# HEXA (Beta-hexosaminidase), Callithrix jacchus

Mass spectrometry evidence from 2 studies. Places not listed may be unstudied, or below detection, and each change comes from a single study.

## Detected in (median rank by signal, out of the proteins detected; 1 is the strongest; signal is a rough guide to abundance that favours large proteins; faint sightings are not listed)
testicular peritubular cells	#1200 of 2200 (1 study)
testis	#1300 of 2500 (1 study)

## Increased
bleomycin (25 µg/ml, 24 h, analysed after 10 days) vs DMSO vehicle [immortalized marmoset testicular peritubular cells (iMKTPC) in culture]: 2.1x (n=4)